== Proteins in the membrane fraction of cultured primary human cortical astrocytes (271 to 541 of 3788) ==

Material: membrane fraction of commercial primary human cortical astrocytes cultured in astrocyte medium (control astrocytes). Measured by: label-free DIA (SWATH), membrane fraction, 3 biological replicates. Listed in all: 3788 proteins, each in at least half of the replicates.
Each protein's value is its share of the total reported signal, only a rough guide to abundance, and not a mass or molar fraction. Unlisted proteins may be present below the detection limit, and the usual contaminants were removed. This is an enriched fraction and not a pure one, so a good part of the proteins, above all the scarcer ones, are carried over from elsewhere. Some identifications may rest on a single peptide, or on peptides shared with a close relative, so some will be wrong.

Cytochrome b-c1 complex subunit 1, mitochondrial (UQCRC1): 0.07%; Dihydrolipoyllysine-residue succinyltransferase component of 2-oxoglutarate dehydrogenase complex, mitochondrial (DLST): 0.069%; Destrin (DSTN): 0.069%; Amino acid transporter heavy chain SLC3A2 (SLC3A2): 0.069%; Large ribosomal subunit protein eL29 (RPL29): 0.069%; Filamin-C (FLNC): 0.069%; ATP-binding cassette sub-family E member 1 (ABCE1): 0.068%; ATP synthase F(0) complex subunit f, mitochondrial (ATP5MF): 0.068%; HLA class I histocompatibility antigen, A alpha chain (HLA-A): 0.067%; 5'-3' exonuclease PLD3 (PLD3): 0.067%; Very-long-chain 3-oxoacyl-CoA reductase (HSD17B12): 0.066%; Proliferation-associated protein 2G4 (PA2G4): 0.066%; Adenylyl cyclase-associated protein 1 (CAP1): 0.066%; Dolichyl-diphosphooligosaccharide--protein glycosyltransferase subunit 2 (RPN2): 0.066%; Copine-3 (CPNE3): 0.065%; Plasminogen activator inhibitor 1 (SERPINE1): 0.065%; Glucosidase 2 subunit beta (PRKCSH): 0.065%; Coronin-1C (CORO1C): 0.065%; Calumenin (CALU): 0.065%; Sterol carrier protein 2 (SCP2): 0.064%; Proteasome subunit alpha type-4 (PSMA4): 0.064%; Transitional endoplasmic reticulum ATPase (VCP): 0.064%; Heat shock 70 kDa protein 1A (HSPA1A/HSPA1B): 0.063%; Serine/arginine-rich splicing factor 3 (SRSF3): 0.063%; Heterogeneous nuclear ribonucleoprotein Q (SYNCRIP): 0.063%; Translocon-associated protein subunit alpha (SSR1): 0.063%.
Sarcoplasmic/endoplasmic reticulum calcium ATPase 2 (ATP2A2): 0.063%; Cation-independent mannose-6-phosphate receptor (IGF2R): 0.062%; Polyadenylate-binding protein 4 (PABPC4): 0.062%; Nucleosome assembly protein 1-like 1 (NAP1L1): 0.062%; Stomatin (STOM): 0.062%; Electron transfer flavoprotein subunit alpha, mitochondrial (ETFA): 0.061%; Annexin A4 (ANXA4): 0.061%; Transferrin receptor protein 1 (TFRC): 0.061%; Vesicular integral-membrane protein VIP36 (LMAN2): 0.06%; 26S proteasome non-ATPase regulatory subunit 8 (PSMD8): 0.06%; Protein NipSnap homolog 1 (NIPSNAP1): 0.06%; Large ribosomal subunit protein eL42 (RPL36A): 0.059%; Small ribosomal subunit protein eS17 (RPS17): 0.059%; Leucine-rich PPR motif-containing protein, mitochondrial (LRPPRC): 0.059%; Glutathione S-transferase 3, mitochondrial (MGST3): 0.059%; Y-box-binding protein 1 (YBX1): 0.059%; Actin-related protein 2/3 complex subunit 2 (ARPC2): 0.058%; Peroxiredoxin-6 (PRDX6): 0.058%; ATP synthase F(0) complex subunit a (MT-ATP6): 0.058%; Catenin alpha-1 (CTNNA1): 0.058%; Catechol O-methyltransferase (COMT): 0.058%; 14-3-3 protein gamma (YWHAG): 0.058%; Talin-1 (TLN1): 0.058%; Fascin (FSCN1): 0.058%; Small ribosomal subunit protein eS24 (RPS24): 0.058%; 2,4-dienoyl-CoA reductase [(3E)-enoyl-CoA-producing], mitochondrial (DECR1): 0.057%.
Tropomyosin alpha-4 chain (TPM4): 0.057%; Parkinson disease protein 7 (PARK7): 0.057%; Isocitrate dehydrogenase [NADP], mitochondrial (IDH2): 0.057%; Major vault protein (MVP): 0.057%; Heterogeneous nuclear ribonucleoprotein A3 (HNRNPA3): 0.057%; Endoplasmic reticulum resident protein 29 (ERP29): 0.057%; Monocarboxylate transporter 4 (SLC16A3): 0.056%; ADP-ribosylation factor 6 (ARF6): 0.056%; Tyrosine-protein phosphatase non-receptor type 9 (PTPN9): 0.056%; UDP-glucose:glycoprotein glucosyltransferase 1 (UGGT1): 0.056%; ATPase family AAA domain-containing protein 3A (ATAD3A): 0.056%; Galectin-3 (LGALS3): 0.055%; Polyadenylate-binding protein 1 (PABPC1): 0.055%; Adipocyte plasma membrane-associated protein (APMAP): 0.055%; T-complex protein 1 subunit delta (CCT4): 0.055%; Septin-8 (SEPTIN8): 0.055%; Poly(rC)-binding protein 1 (PCBP1): 0.054%; Vinculin (VCL): 0.054%; Extended synaptotagmin-1 (ESYT1): 0.054%; F-actin-capping protein subunit alpha-2 (CAPZA2): 0.054%; Reticulon-3 (RTN3): 0.054%; Serine hydroxymethyltransferase, mitochondrial (SHMT2): 0.054%; High affinity cationic amino acid transporter 1 (SLC7A1): 0.054%; Glucose-6-phosphate 1-dehydrogenase (G6PD): 0.054%; Synaptic vesicle membrane protein VAT-1 homolog (VAT1): 0.054%; Heat shock protein beta-1 (HSPB1): 0.054%.
Ras-related protein Rab-2A (RAB2A): 0.053%; Mitochondrial intermediate peptidase (MIPEP): 0.053%; Transmembrane emp24 domain-containing protein 9 (TMED9): 0.053%; Annexin A7 (ANXA7): 0.053%; Transmembrane 9 superfamily member 4 (TM9SF4): 0.053%; Elongation factor 1-gamma (EEF1G): 0.053%; Ezrin (EZR): 0.053%; CD166 antigen (ALCAM): 0.053%; Complement component 1 Q subcomponent-binding protein, mitochondrial (C1QBP): 0.052%; PRA1 family protein 3 (ARL6IP5): 0.052%; Transmembrane emp24 domain-containing protein 10 (TMED10): 0.052%; T-complex protein 1 subunit gamma (CCT3): 0.052%; Ubiquitin carboxyl-terminal hydrolase isozyme L1 (UCHL1): 0.052%; Vesicle-associated membrane protein-associated protein A (VAPA): 0.052%; X-ray repair cross-complementing protein 6 (XRCC6): 0.052%; Ribosome-binding protein 1 (RRBP1): 0.052%; Heterogeneous nuclear ribonucleoprotein A/B (HNRNPAB): 0.052%; Rab GDP dissociation inhibitor beta (GDI2): 0.051%; Integrin alpha-2 (ITGA2): 0.051%; S-adenosylhomocysteine hydrolase-like protein 1 (AHCYL1): 0.05%; Protein ERGIC-53 (LMAN1): 0.05%; Tricarboxylate transport protein, mitochondrial (SLC25A1): 0.05%; Ras-related protein Rab-6A (RAB6A): 0.05%; Mitochondrial proton/calcium exchanger protein (LETM1): 0.05%; Small ribosomal subunit protein uS14 (RPS29): 0.049%; Calponin-3 (CNN3): 0.049%.
Nucleolin (NCL): 0.049%; X-ray repair cross-complementing protein 5 (XRCC5): 0.049%; Interleukin enhancer-binding factor 2 (ILF2): 0.049%; Acetyl-CoA acetyltransferase, mitochondrial (ACAT1): 0.049%; Sodium/potassium-transporting ATPase subunit beta-3 (ATP1B3): 0.049%; Actin-related protein 2/3 complex subunit 4 (ARPC4): 0.049%; KH domain-containing, RNA-binding, signal transduction-associated protein 3 (KHDRBS3): 0.049%; Phosphatidylethanolamine-binding protein 1 (PEBP1): 0.049%; RNA-binding protein FUS (FUS): 0.048%; Ras-related protein Rab-35 (RAB35): 0.048%; Ferrochelatase, mitochondrial (FECH): 0.048%; Guanine nucleotide-binding protein G(i) subunit alpha-3 (GNAI3): 0.048%; Vigilin (HDLBP): 0.048%; Synaptophysin-like protein 1 (SYPL1): 0.048%; Protein SET (SET): 0.047%; Signal peptide peptidase (HM13): 0.047%; Dolichyl-diphosphooligosaccharide--protein glycosyltransferase subunit STT3A (STT3A): 0.047%; ADP-ribosylation factor-like protein 8B (ARL8B): 0.047%; Catenin beta-1 (CTNNB1): 0.047%; Small nuclear ribonucleoprotein Sm D3 (SNRPD3): 0.047%; ATP-citrate synthase (ACLY): 0.046%; Actin-related protein 2 (ACTR2): 0.046%; Probable ATP-dependent RNA helicase DDX5 (DDX5): 0.046%; Hexokinase-1 (HK1): 0.046%; Ras-related protein Rap-2b (RAP2B): 0.046%; Translationally-controlled tumor protein (TPT1): 0.045%.
U2 snRNP-associated SURP motif-containing protein (U2SURP): 0.045%; Membrane-associated progesterone receptor component 2 (PGRMC2): 0.045%; Large ribosomal subunit protein eL39 (RPL39/RPL39P5): 0.045%; GTPase KRas (KRAS): 0.045%; Leukocyte surface antigen CD47 (CD47): 0.045%; Catenin delta-1 (CTNND1): 0.045%; 14-3-3 protein theta (YWHAQ): 0.045%; Actin-related protein 3 (ACTR3): 0.044%; Peptidyl-prolyl cis-trans isomerase FKBP3 (FKBP3): 0.044%; Ras GTPase-activating protein-binding protein 1 (G3BP1): 0.044%; Histidine--tRNA ligase, mitochondrial (HARS2): 0.043%; Mitochondrial carrier homolog 2 (MTCH2): 0.043%; Secretory carrier-associated membrane protein 2 (SCAMP2): 0.043%; Ras GTPase-activating-like protein IQGAP1 (IQGAP1): 0.043%; T-complex protein 1 subunit zeta (CCT6A): 0.043%; Succinate--CoA ligase [ADP-forming] subunit beta, mitochondrial (SUCLA2): 0.043%; Insulin-like growth factor 2 mRNA-binding protein 3 (IGF2BP3): 0.043%; Glycogen phosphorylase, brain form (PYGB): 0.043%; ER membrane protein complex subunit 1 (EMC1): 0.043%; Unconventional myosin-Ib (MYO1B): 0.043%; RNA-binding protein FXR1 (FXR1): 0.043%; SRA stem-loop-interacting RNA-binding protein, mitochondrial (SLIRP): 0.042%; Drebrin (DBN1): 0.042%; Macrophage migration inhibitory factor (MIF): 0.042%; Fumarate hydratase, mitochondrial (FH): 0.042%; Small nuclear ribonucleoprotein-associated proteins B and B' (SNRPB): 0.042%.
Acidic leucine-rich nuclear phosphoprotein 32 family member B (ANP32B): 0.042%; T-complex protein 1 subunit alpha (TCP1): 0.042%; Signal recognition particle 14 kDa protein (SRP14): 0.042%; Protein transport protein Sec61 subunit beta (SEC61B): 0.042%; Caldesmon (CALD1): 0.042%; Glutamine amidotransferase-like class 1 domain-containing protein 3, mitochondrial (GATD3): 0.041%; Palmitoyl-protein thioesterase ABHD10, mitochondrial (ABHD10): 0.041%; Collagen alpha-2(I) chain (COL1A2): 0.041%; Metalloreductase STEAP3 (STEAP3): 0.041%; RNA-binding motif protein, X chromosome (RBMX): 0.041%; AP-2 complex subunit mu (AP2M1): 0.041%; V-type proton ATPase 16 kDa proteolipid subunit c (ATP6V0C): 0.041%; Rho GDP-dissociation inhibitor 1 (ARHGDIA): 0.041%; Transforming protein RhoA (RHOA): 0.041%; ATP-dependent 6-phosphofructokinase, platelet type (PFKP): 0.041%; Insulin-like growth factor 2 mRNA-binding protein 2 (IGF2BP2): 0.04%; Rho-related GTP-binding protein RhoB (RHOB): 0.04%; Vesicle-trafficking protein SEC22b (SEC22B): 0.04%; Translocator protein (TSPO): 0.04%; Farnesyl pyrophosphate synthase (FDPS): 0.04%; Actin-related protein 2/3 complex subunit 5 (ARPC5): 0.04%; Enoyl-CoA delta isomerase 2 (ECI2): 0.04%; Cell surface glycoprotein MUC18 (MCAM): 0.04%; Prostaglandin E synthase 3 (PTGES3): 0.04%; KH domain-containing, RNA-binding, signal transduction-associated protein 1 (KHDRBS1): 0.04%; Microtubule-associated protein 1 light chain 3 alpha (MAP1LC3A): 0.04%.
Keratin, type II cytoskeletal 7 (KRT7): 0.04%; Glutathione peroxidase 1 (GPX1): 0.04%; Transmembrane protein 43 (TMEM43): 0.04%; Electron transfer flavoprotein subunit beta (ETFB): 0.04%; T-complex protein 1 subunit eta (CCT7): 0.039%; Creatine kinase B-type (CKB): 0.039%; Protein kinase C alpha type (PRKCA): 0.039%; Non-POU domain-containing octamer-binding protein (NONO): 0.039%; MICOS complex subunit MIC60 (IMMT): 0.039%; Thioredoxin (TXN): 0.039%; Cytochrome b-c1 complex subunit 2, mitochondrial (UQCRC2): 0.039%; 3-ketoacyl-CoA thiolase, mitochondrial (ACAA2): 0.039%; Hsc70-interacting protein (ST13): 0.039%; Transmembrane emp24 domain-containing protein 5 (TMED5): 0.038%; Phosphoglycerate mutase 1 (PGAM1): 0.038%; Monocarboxylate transporter 1 (SLC16A1): 0.038%; ATP synthase F(0) complex subunit k, mitochondrial (ATP5MK): 0.038%; Integrin alpha-V (ITGAV): 0.038%; 3-hydroxyacyl-CoA dehydrogenase type-2 (HSD17B10): 0.038%; Transmembrane protein 33 (TMEM33): 0.038%; Thioredoxin domain-containing protein 5 (TXNDC5): 0.038%; Translational activator of cytochrome c oxidase 1 (TACO1): 0.038%; Ras-related protein Rab-14 (RAB14): 0.038%; Ras-related protein Rab-10 (RAB10): 0.038%; Golgi apparatus protein 1 (GLG1): 0.038%; Microsomal glutathione S-transferase 1 (MGST1): 0.038%.
Actin-related protein 2/3 complex subunit 3 (ARPC3): 0.038%; Dihydropyrimidinase-related protein 3 (DPYSL3): 0.037%; Peroxiredoxin-5, mitochondrial (PRDX5): 0.037%; Protein phosphatase 1 regulatory subunit 7 (PPP1R7): 0.037%; DNA topoisomerase 1 (TOP1): 0.037%; Ribosomal protein eL42-like (RPL36AL): 0.037%; Myeloid-derived growth factor (MYDGF): 0.037%; Sideroflexin-1 (SFXN1): 0.037%; Aconitate hydratase, mitochondrial (ACO2): 0.037%; Eukaryotic translation initiation factor 4 gamma 1 (EIF4G1): 0.037%; Receptor expression-enhancing protein 5 (REEP5): 0.037%; Unconventional myosin-Ic (MYO1C): 0.037%; Protein transport protein Sec23A (SEC23A): 0.037%; Trifunctional purine biosynthetic protein adenosine-3 (GART): 0.037%; Mitochondrial adenyl nucleotide antiporter SLC25A24 (SLC25A24): 0.037%; Large ribosomal subunit protein eL43 (RPL37A): 0.036%; Hydroxyacyl-coenzyme A dehydrogenase, mitochondrial (HADH): 0.036%; Peroxisomal multifunctional enzyme type 2 (HSD17B4): 0.036%; Hypoxia up-regulated protein 1 (HYOU1): 0.036%; Caprin-1 (CAPRIN1): 0.036%; Gelsolin (GSN): 0.036%; T-complex protein 1 subunit beta (CCT2): 0.036%; Aminopeptidase N (ANPEP): 0.036%; La-related protein 1 (LARP1): 0.036%; Oligosaccharyltransferase complex subunit OSTC (OSTC): 0.036%; Glycerol-3-phosphate dehydrogenase, mitochondrial (GPD2): 0.035%.
T-complex protein 1 subunit theta (CCT8): 0.035%; Aspartyl/asparaginyl beta-hydroxylase (ASPH): 0.035%; Delta(3,5)-Delta(2,4)-dienoyl-CoA isomerase, mitochondrial (ECH1): 0.035%; SERPINE1 mRNA-binding protein 1 (SERBP1): 0.035%; Dihydrolipoyl dehydrogenase, mitochondrial (DLD): 0.035%; Guanine nucleotide-binding protein subunit alpha-11 (GNA11): 0.035%; Fatty acid synthase (FASN): 0.035%; Heterogeneous nuclear ribonucleoprotein H (HNRNPH1): 0.035%; Fatty acid CoA ligase Acsl3 (ACSL3): 0.035%; Pyruvate dehydrogenase E1 component subunit alpha, somatic form, mitochondrial (PDHA1): 0.035%; Signal peptidase complex catalytic subunit SEC11A (SEC11A): 0.035%; Malate dehydrogenase, cytoplasmic (MDH1): 0.035%; Filamin-B (FLNB): 0.035%; Lysosome membrane protein 2 (SCARB2): 0.035%; Delta-1-pyrroline-5-carboxylate synthase (ALDH18A1): 0.035%; Keratin, type I cytoskeletal 18 (KRT18): 0.035%; Ubiquitin-like modifier-activating enzyme 1 (UBA1): 0.034%; Pyridoxal kinase (PDXK): 0.034%; Immediate early response 3-interacting protein 1 (IER3IP1): 0.034%, detected in 2 of 3; Eukaryotic translation initiation factor 6 (EIF6): 0.034%; Microtubule-associated protein 1 light chain 3 beta 2 (MAP1LC3B2/MAP1LC3B): 0.034%; MICOS complex subunit MIC19 (CHCHD3): 0.034%; C-type mannose receptor 2 (MRC2): 0.034%; Plasminogen receptor (KT) (PLGRKT): 0.034%; Dihydrolipoyllysine-residue acetyltransferase component of pyruvate dehydrogenase complex, mitochondrial (DLAT): 0.034%; Small ribosomal subunit protein uS5m (MRPS5): 0.034%.
PRA1 family protein 2 (PRAF2): 0.034%; HLA class I histocompatibility antigen, C alpha chain (HLA-C): 0.034%; Calpain-2 catalytic subunit (CAPN2): 0.034%; 14-3-3 protein beta/alpha (YWHAB): 0.034%; Collagen alpha-1(VI) chain (COL6A1): 0.033%; Plasma membrane calcium-transporting ATPase 4 (ATP2B4): 0.033%; Succinate--CoA ligase [ADP/GDP-forming] subunit alpha, mitochondrial (SUCLG1): 0.033%; Sacsin (SACS): 0.033%; Interleukin enhancer-binding factor 3 (ILF3): 0.033%; ATP synthase F(1) complex subunit epsilon, mitochondrial (ATP5F1E/ATP5F1EP2): 0.033%; Protein disulfide-isomerase TMX3 (TMX3): 0.033%.